**Homo sapiens PLXNA1 – Plexin-A1 (entries 1 to 292 of 584)**

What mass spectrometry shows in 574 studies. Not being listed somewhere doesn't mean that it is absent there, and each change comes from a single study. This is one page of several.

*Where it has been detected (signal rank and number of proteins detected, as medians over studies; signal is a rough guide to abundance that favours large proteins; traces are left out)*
- adipose-derived stem cells; rank 240 of 3100 (1 study)
- OMM2.5 cells; rank 280 of 3400 (1 study)
- circulating osteoprogenitor cells; rank 330 of 2900 (1 study)
- perirhinal cortex; rank 480 of 4900 (1 study)
- frontal lobe; rank 380 of 3000 (1 study)
- KYSE-270 cells; rank 640 of 8300 (1 study)
- OVCAR-8 cells; rank 580 of 6000 (1 study)
- chorionic villi; rank 290 of 1500 (1 study)
- cortical organoids; rank 540 of 4900 (4 studies, 340 to 910)
- premotor cortex; rank 540 of 3700 (1 study)
- iPSC-derived neural cells; rank 820 of 8300 (1 study)
- entorhinal cortex; rank 640 of 4800 (1 study)
- K029A cells; rank 760 of 6600 (1 study)
- prefrontal cortex; rank 720 of 5000 (2 studies, 520 to 920)
- white matter; rank 860 of 6900 (1 study)
- hippocampal graft (Homo sapiens with Mus musculus); rank 960 of 7600 (1 study)
- CA1 region of hippocampus; rank 820 of 5300 (1 study)
- THP-1 cells (Homo sapiens with Semliki Forest virus); rank 820 of 4900 (1 study)
- N/TERT-1 keratinocytes; rank 1000 of 6900 (1 study)
- D283 Med cells; rank 1200 of 9600 (1 study)
- HBLAK cells; rank 610 of 2400 (1 study)
- A549-ACE2 cells (Homo sapiens with Severe acute respiratory syndrome coronavirus 2); rank 940 of 5700 (1 study)
- cerebral cortex; rank 920 of 5500 (5 studies, 640 to 1500)
- A549-ACE2 cells (Homo sapiens with Severe acute respiratory syndrome-related coronavirus); rank 940 of 5700 (1 study)
- fibroblasts (Homo sapiens with Murine respirovirus); rank 1100 of 7300 (1 study)
- pluripotent stem cell-derived neurons; rank 820 of 4100 (1 study)
- SK-N-BE(2) cells (Homo sapiens with Human alphaherpesvirus 3); rank 960 of 5600 (1 study)
- iPSC-derived neuronal cells; rank 1100 of 7600 (1 study)
- IMR-32 cells; rank 740 of 3200 (1 study)
- temporal cortex; rank 910 of 4800 (2 studies, 870 to 950)
- enteroids; rank 1000 of 6300 (1 study)
- SU.86.86 cells; rank 1200 of 7900 (1 study)
- HT-1080 cells; rank 1300 of 8200 (3 studies, 220 to 1600)
- ARPE-19 cells; rank 1300 of 8300 (1 study)
- NCI-H1650 cells; rank 810 of 3300 (1 study)
- frontal cortex; rank 840 of 3500 (6 studies, 280 to 1700)
- testis; rank 640 of 2000 (1 study)
- meninges; rank 710 of 2400 (1 study)
- induced neurons; rank 1200 of 6700 (4 studies, 910 to 1400)
- hippocampus; rank 940 of 4200 (3 studies, 850 to 940)
- Huh7 xenograft tumor (Homo sapiens with Mus musculus); rank 1000 of 4400 (1 study)
- iPSC-derived cortical neurons; rank 1100 of 5500 (2 studies, 93 to 2200)
- urothelial cells (Homo sapiens with BK polyomavirus); rank 1400 of 7500 (1 study)
- WM239A cells; rank 1400 of 7200 (1 study)
- iPSC-derived dopaminergic neurons; rank 1500 of 8800 (1 study)
- NCI-H929 cells; rank 1500 of 8500 (1 study)
- brain; rank 1200 of 5100 (3 studies, 870 to 2000)
- HFFF-TERT fibroblasts (Homo sapiens with Vaccinia virus); rank 1400 of 6900 (2 studies, 1300 to 1400)
- fibroblasts; rank 1400 of 7300 (3 studies, 1100 to 2800)
- urothelial cells; rank 1400 of 7500 (1 study)
- iPSC-derived myoblasts; rank 1300 of 5700 (1 study)
- HFFF-TERT fibroblasts; rank 1400 of 6900 (2 studies, 1300 to 1600)
- mesangial cells; rank 1500 of 6800 (1 study)
- SKOV3-IP1 cells; rank 1400 of 6300 (1 study)
- myotubes; rank 1200 of 4800 (1 study)
- bone marrow mesenchymal stem cells; rank 1500 of 7100 (1 study)
- valve interstitial cells; rank 1600 of 7600 (1 study)
- SKM-1 cells; rank 1400 of 6000 (1 study)
- THP-1 macrophages (Homo sapiens with Vaccinia virus); rank 1500 of 7200 (1 study)
- urinary bladder; rank 720 of 1600 (1 study)
- JJN-3 cells; rank 1700 of 8400 (1 study)
- LM2 cells; rank 1600 of 7400 (1 study)
- subplate; rank 540 of 830 (1 study)
- RT-112 cells; rank 950 of 2600 (1 study)
- embryonic stem cells; rank 1700 of 8000 (4 studies, 510 to 2800)
- kidney tubular epithelial cells; rank 1800 of 9200 (1 study)
- osteoblasts; rank 1600 of 7100 (1 study)
- naive T cells; rank 1400 of 5400 (1 study)
- RS4;11 cells; rank 1500 of 5800 (1 study)
- iPSC-derived neural stem cells (Homo sapiens with Zika virus); rank 760 of 1500 (1 study)
- temporal lobe; rank 1300 of 3800 (1 study)
- BxPC-3 cells; rank 1200 of 3400 (2 studies)
- foreskin fibroblasts; rank 1800 of 7200 (1 study)
- embryoid bodies; rank 1800 of 7200 (1 study)
- HFFF-TERT fibroblasts (Homo sapiens with human cytomegalovirus); rank 1600 of 5800 (1 study)
- cerebral organoids; rank 1600 of 6100 (7 studies, 1100 to 2900)
- NB4 cells; rank 1600 of 6000 (1 study)
- kidney organoids; rank 1400 of 4200 (1 study)
- LS1034 cells; rank 1900 of 7900 (1 study)
- 1321N1 cells; rank 2200 of 11000 (1 study)
- U-937 cells; rank 1600 of 5800 (3 studies, 1200 to 3900)
- BT-20 cells; rank 2000 of 8100 (1 study)
- proximal tubular epithelial cells; rank 1800 of 6400 (1 study)
- astrocytes; rank 1700 of 5600 (1 study)
- KGN cells; rank 1400 of 3800 (2 studies, 1200 to 1600)
- SK-MEL-28 cells; rank 2400 of 11000 (1 study)
- astrocytes (Homo sapiens with Human immunodeficiency virus 1 with Severe acute respiratory syndrome coronavirus 2); rank 1700 of 5600 (1 study)
- NCI-H1568 cells; rank 1900 of 7200 (1 study)
- COR-L24 cells; rank 2100 of 8500 (1 study)
- PLB-985 cells; rank 1800 of 5900 (1 study)
- giant cell tumor of bone cells; rank 1900 of 7000 (1 study)
- decidua; rank 1000 of 1900 (1 study)
- astrocytes (Homo sapiens with Severe acute respiratory syndrome coronavirus 2); rank 1700 of 5600 (1 study)
- THP-1 macrophages; rank 1600 of 4800 (2 studies, 1500 to 1700)
- occipital cortex; rank 1400 of 3800 (1 study)
- parietal cortex; rank 1400 of 3700 (1 study)
- osteosarcoma cells; rank 2000 of 7100 (1 study)
- Hs 578T cells; rank 1800 of 5600 (2 studies, 680 to 2900)
- mammary epithelial and breast cancer cell lines; rank 1600 of 4300 (1 study)
- KG-1a cells; rank 1900 of 6000 (1 study)
- renal proximal tubular epithelial cells (Homo sapiens with BK polyomavirus); rank 2100 of 7500 (1 study)
- lentoid bodies; rank 2300 of 8700 (1 study)
- renal proximal tubular epithelial cells; rank 2100 of 7500 (1 study)
- HFF-1 cells (Homo sapiens with Human betaherpesvirus 5); rank 1800 of 5100 (1 study)
- SK-N-BE(2) cells; rank 2000 of 6600 (2 studies, 840 to 3200)
- motor cortex; rank 1400 of 3000 (1 study)
- memory T cells; rank 1900 of 5500 (1 study)
- 3D bone model; rank 1400 of 3300 (1 study)
- KG-1 cells; rank 1900 of 6000 (1 study)
- brain organoids (Homo sapiens with Oropouche virus); rank 1800 of 5200 (1 study)
- bone marrow mesenchymal stromal cells; rank 1900 of 5800 (1 study)
- HFFF-TERT fibroblasts (Homo sapiens with Human betaherpesvirus 5); rank 2000 of 6200 (1 study)
- iPSC-derived neural stem cells; rank 990 of 1500 (1 study)
- synovial fibroblasts; rank 2000 of 6000 (1 study)
- MFM223 and MDA-MB-231 cells; rank 2100 of 6900 (1 study)
- iPSC-derived cardiac cells; rank 2200 of 6800 (1 study)
- cultured cancer cells; rank 2400 of 8300 (1 study)
- Kasumi-1 cells; rank 1800 of 4500 (1 study)
- iPSC-derived neural stem cells (Homo sapiens with Dengue virus); rank 1000 of 1500 (1 study)
- hepatic stellate cells; rank 2100 of 6400 (1 study)
- mature monocyte-derived dendritic cells (Homo sapiens with human herpesvirus 1); rank 1700 of 3800 (1 study)
- midbrain organoids; rank 1800 of 4400 (2 studies, 850 to 2800)
- A375 cells; rank 2300 of 6800 (5 studies, 410 to 4000)
- synovial membrane; rank 2300 of 7000 (1 study)
- hepatocyte-like cells; rank 1600 of 3300 (1 study)
- dorsolateral prefrontal cortex; rank 1500 of 2800 (1 study)
- SCaBER cells; rank 2100 of 5400 (1 study)
- SUM159PT cells; rank 2100 of 5600 (3 studies, 820 to 4000)
- monocyte-derived mature dendritic cells (Homo sapiens with Human alphaherpesvirus 1); rank 1800 of 3900 (1 study)
- skeletal muscle fibers; rank 1600 of 3200 (1 study)
- iPSC-derived macrophages; rank 2800 of 9100 (1 study)
- medulla oblongata; rank 1600 of 2900 (1 study)
- mature monocyte-derived dendritic cells (Homo sapiens with human herpesvirus 2); rank 1800 of 3800 (1 study)
- umbilical vein endothelial cells; rank 1600 of 2900 (1 study)
- OCI-AML3 cells; rank 1900 of 4300 (3 studies, 99 to 2000)
- mature monocyte-derived dendritic cells; rank 1800 of 3800 (1 study)
- iPSC-derived cardioids; rank 2000 of 4600 (1 study)
- A-498 cells; rank 2600 of 7400 (1 study)
- bladder cancer cell lines; rank 2100 of 4900 (1 study)
- MRC-5 cells; rank 2300 of 5900 (1 study)
- PSN1 cells; rank 2800 of 8900 (1 study)
- Mast97 cells; rank 2800 of 8700 (1 study)
- monocyte-derived macrophages; rank 2300 of 5800 (4 studies, 1600 to 4400)
- neural stem cells; rank 2800 of 8400 (2 studies, 2200 to 3400)
- MD55A3 cells; rank 2700 of 7700 (1 study)
- ERα-CALUX cells; rank 2100 of 4700 (1 study)
- LX-2 cells; rank 2600 of 7300 (2 studies, 2400 to 2800)
- K562 cells; rank 2500 of 6500 (14 studies, middle half 1800 to 3000)
- HFF-1 cells; rank 2600 of 7200 (2 studies, 1600 to 3600)
- OECM-1 cells; rank 2600 of 6700 (1 study)
- monocyte-derived mature dendritic cells; rank 2000 of 3900 (1 study)
- monocyte-derived mature dendritic cells (Homo sapiens with Human alphaherpesvirus 2); rank 1900 of 3900 (1 study)
- Caco-2 cells; rank 2500 of 6300 (2 studies, 2000 to 3000)
- organotypic epidermis; rank 2600 of 6700 (1 study)
- N/TERT keratinocytes; rank 2200 of 4700 (1 study)
- mesenchymal stem cells; rank 2600 of 6900 (2 studies, 1300 to 3900)
- fibroblasts (Homo sapiens with Human betaherpesvirus 5); rank 2600 of 6900 (1 study)
- MRC-5 cells (Homo sapiens with Simian adenovirus Y25 with Severe acute respiratory syndrome coronavirus 2); rank 2500 of 5900 (1 study)
- gingival fibroblasts (Homo sapiens with Human alphaherpesvirus 1); rank 2300 of 5200 (1 study)
- A549 cells (Homo sapiens with Influenza A virus); rank 2400 of 5600 (3 studies, 1600 to 2700)
- Calu-3 cells (Homo sapiens with Severe acute respiratory syndrome coronavirus 2); rank 2800 of 7400 (2 studies, 2500 to 3100)
- neural progenitor cells; rank 2800 of 7500 (2 studies, 2800 to 2900)
- GAMG cells; rank 2700 of 7000 (2 studies, 1800 to 3700)
- middle temporal gyrus; rank 1900 of 3200 (1 study)
- induced pluripotent stem cells; rank 2900 of 7700 (10 studies, middle half 2300 to 4000)
- MDA-MB-231 cells; rank 2500 of 5700 (23 studies, middle half 1800 to 2900)
- EBC-1 cells; rank 2800 of 7100 (1 study)
- PL-21 cells; rank 2500 of 5700 (1 study)
- bronchial epithelial cells (Homo sapiens with Severe acute respiratory syndrome-related coronavirus); rank 2500 of 5400 (1 study)
- Calu-3 cells; rank 2900 of 7400 (1 study)
- keratinocytes; rank 2200 of 4200 (5 studies, 760 to 2300)
- glioblastoma stem cells; rank 1700 of 2500 (1 study)
- SH-SY5Y cells; rank 3100 of 8400 (9 studies, middle half 2600 to 4000)
- bronchial epithelial cells; rank 2500 of 5500 (1 study)
- craniopharyngioma; rank 2500 of 5300 (1 study)
- HFFF2 cells; rank 2800 of 6700 (1 study)
- dermal fibroblasts; rank 2600 of 5800 (5 studies, 1100 to 3100)
- head and neck squamous cell carcinoma tumor; rank 3300 of 9200 (1 study)
- VCaP cells; rank 2900 of 7100 (1 study)
- H1299 cells; rank 3000 of 7300 (3 studies, 1700 to 4800)
- RC-K8 cells; rank 3100 of 7800 (1 study)
- SCC13 cells; rank 2300 of 4400 (1 study)
- MAST109 cells; rank 3200 of 8700 (1 study)
- iPSC-derived midbrain dopaminergic neurons; rank 2900 of 6800 (2 studies, 2700 to 3000)
- HCT116 cells; rank 3000 of 7300 (6 studies, 1400 to 3800)
- Caco-2 cells (Homo sapiens with Severe acute respiratory syndrome coronavirus 2); rank 3000 of 7400 (1 study)
- H4 cells; rank 2500 of 5100 (1 study)
- HaCaT cells; rank 3200 of 8400 (3 studies, 2800 to 3500)
- SW620 cells; rank 3200 of 7900 (1 study)
- glioblastoma cells; rank 3000 of 7200 (3 studies, 2900 to 3200)
- Flp-In T-REx 293 cells; rank 3200 of 8300 (1 study)
- skeletal muscle myotubes; rank 2100 of 3300 (1 study)
- iPSC-derived astrocytes; rank 3000 of 6800 (4 studies, 1200 to 4400)
- HaCaT cells (Homo sapiens with Human alphaherpesvirus 1); rank 2800 of 5800 (1 study)
- KBM-7 cells; rank 3200 of 7500 (1 study)
- substantia nigra; rank 2600 of 5000 (2 studies)
- 2-cell embryo; rank 2800 of 6100 (1 study)
- PC-3 cells; rank 3200 of 7600 (3 studies, 1800 to 5000)
- KCNR cells; rank 3400 of 8700 (1 study)
- bronchial epithelial cells (Homo sapiens with Severe acute respiratory syndrome coronavirus 2); rank 2700 of 5400 (1 study)
- induced hepatocytes; rank 2800 of 5900 (1 study)
- SW480 cells; rank 3300 of 7900 (5 studies, 2800 to 5300)
- lung; rank 3500 of 8800 (3 studies, 450 to 5300)
- hepatic progenitor cells; rank 2100 of 3400 (1 study)
- Huh7 cells; rank 3300 of 7900 (6 studies, 2600 to 4800)
- OCI-AML5 cells; rank 2800 of 5900 (1 study)
- SIG-M5 cells; rank 2800 of 5800 (1 study)
- HLE-B3 cells; rank 2500 of 4600 (1 study)
- heart left ventricle; rank 3100 of 6800 (2 studies, 2800 to 3300)
- ovarian tumor; rank 3400 of 8100 (2 studies, 780 to 6000)
- Huh7 cells (Homo sapiens with MERS coronavirus); rank 3100 of 6900 (1 study)
- sensorimotor cortex; rank 2100 of 3200 (1 study)
- melanoma; rank 3300 of 7400 (2 studies, 1700 to 4900)
- 92-1 cells; rank 2100 of 2900 (1 study)
- skin fibroblasts; rank 2400 of 4100 (5 studies, 1100 to 3600)
- A673 cells; rank 3000 of 6300 (1 study)
- HK-2 cells (Homo sapiens with Severe acute respiratory syndrome coronavirus 2); rank 2500 of 4300 (1 study)
- glioma stem cells; rank 3500 of 8500 (2 studies, 3100 to 3900)
- iPSC-derived neurons; rank 3100 of 6600 (5 studies, 810 to 3300)
- cerebellum; rank 2400 of 3900 (1 study)
- cancer-associated fibroblasts; rank 3200 of 6700 (2 studies, 2800 to 3500)
- germinal vesicle oocytes; rank 3000 of 6000 (1 study)
- kidney; rank 3100 of 6400 (1 study)
- OE33 cells; rank 2900 of 5500 (1 study)
- medulloblastoma; rank 3500 of 8200 (1 study)
- 1BR3-hTERT cells; rank 3300 of 7400 (1 study)
- cultured adipocytes; rank 3000 of 6000 (1 study)
- SNU-C5 cells (Homo sapiens with Escherichia coli); rank 3700 of 9100 (1 study)
- GP2d cells; rank 3100 of 6200 (1 study)
- HCCLM3 cells; rank 3000 of 5800 (1 study)
- LPS141 cells; rank 3200 of 6600 (1 study)
- medulloblastoma tumor; rank 3600 of 8300 (1 study)
- OVCAR-3 cells; rank 3700 of 8700 (2 studies, 3600 to 3700)
- neuroblastoma cells; rank 2400 of 3800 (1 study)
- A431 cells; rank 3500 of 8000 (2 studies, 2300 to 4800)
- colorectal tumor; rank 3300 of 7000 (2 studies, 2300 to 4300)
- MNT-1 cells; rank 3000 of 5800 (2 studies, 2100 to 3900)
- MEL202 R625G-DEG cells; rank 3500 of 7900 (1 study)
- SNU-387 cells; rank 3200 of 6300 (2 studies, 1500 to 4900)
- SNU-C5 cells; rank 3600 of 8000 (1 study)
- BE(2)-C cells; rank 3500 of 7400 (1 study)
- gastric cancer cell lines; rank 3500 of 7500 (1 study)
- cholangiocytes; rank 3500 of 7500 (1 study)
- MIA PaCa-2 cells; rank 3400 of 6800 (5 studies, 2500 to 4400)
- U2OS cells; rank 3400 of 6700 (11 studies, middle half 2000 to 3600)
- prostate cancer cells; rank 3700 of 8400 (2 studies, 1700 to 5800)
- HEK293 cells; rank 3500 of 7100 (20 studies, middle half 2200 to 4600)
- SaOS-2 cells; rank 3400 of 7000 (1 study)
- skin; rank 3000 of 5300 (2 studies, 2900 to 3100)
- MCF-7 cells; rank 3600 of 7500 (10 studies, middle half 2800 to 4500)
- RD cells; rank 3600 of 7700 (2 studies, 3500 to 3700)
- TT cells; rank 3700 of 8100 (1 study)
- granulosa cells; rank 2800 of 4600 (3 studies, 440 to 3400)
- breast tumor; rank 3100 of 5700 (2 studies, 1900 to 4300)
- tumor; rank 3300 of 6200 (1 study)
- TIG-3 cells; rank 3400 of 6700 (1 study)
- LS180 cells; rank 4400 of 11000 (1 study)
- myocardium; rank 3200 of 6000 (1 study)
- luminal progenitor cells; rank 3200 of 5800 (1 study)
- DLD-1 cells; rank 4100 of 9300 (2 studies, 3500 to 4700)
- stem cell-derived cerebral organoids; rank 3200 of 5600 (1 study)
- HEK293 Flp-In cells; rank 3900 of 8400 (1 study)
- RH36 cells; rank 2800 of 4300 (1 study)
- pleura; rank 3200 of 5500 (1 study)
- GSC456 glioblastoma stem cells; rank 3600 of 7000 (1 study)
- thoracic aorta; rank 3600 of 6800 (1 study)
- colorectal cancer organoids; rank 3400 of 6400 (1 study)
- NCI-H292 cells; rank 3300 of 6000 (1 study)
- cancer cell lines; rank 3600 of 6900 (2 studies, 2700 to 4500)
- BT-549 cells; rank 3700 of 7200 (2 studies, 3300 to 4100)
- dentate gyrus; rank 3000 of 4900 (1 study)
- OV231 cells; rank 3700 of 7200 (1 study)
- pancreatic duct-like organoids; rank 2800 of 4200 (1 study)
- temporal artery; rank 2800 of 4200 (1 study)
- MDA-MB-231-LM2 cells; rank 3300 of 5600 (1 study)
- MV4-11 cells; rank 3700 of 7000 (4 studies, 1800 to 6000)
- HT-29 cells; rank 4200 of 9100 (3 studies, 2600 to 4800)
- U251 cells; rank 3600 of 6600 (2 studies, 3100 to 4100)
- skin-derived mast cells; rank 2800 of 4100 (1 study)
- NT2-D1 cells; rank 3100 of 5000 (1 study)
- A549 cells (Homo sapiens with Human adenovirus C serotype 5); rank 3300 of 5600 (1 study)
- SK-MEL-239 cells; rank 3000 of 4700 (1 study)
- Huh7 cells (Homo sapiens with Severe acute respiratory syndrome coronavirus 2); rank 3900 of 7600 (1 study)
- MDA-MB-468 cells; rank 4100 of 8200 (2 studies, 3900 to 4200)
- iPSC-derived astrocytes (Homo sapiens with JC polyomavirus); rank 3900 of 7600 (1 study)
- MCF10A cells; rank 3900 of 7300 (4 studies, 3000 to 4700)
- BJ-5ta cells; rank 3600 of 6400 (1 study)
- U-87 MG cells; rank 4000 of 7900 (2 studies, 3900 to 4100)
- HEK293T cells; rank 3800 of 7000 (20 studies, middle half 2700 to 4400)
- MM.1S cells; rank 3800 of 6800 (2 studies, 3500 to 4100)
- blastocyst; rank 3500 of 5800 (1 study)
- SW1990 cells; rank 3900 of 7000 (1 study)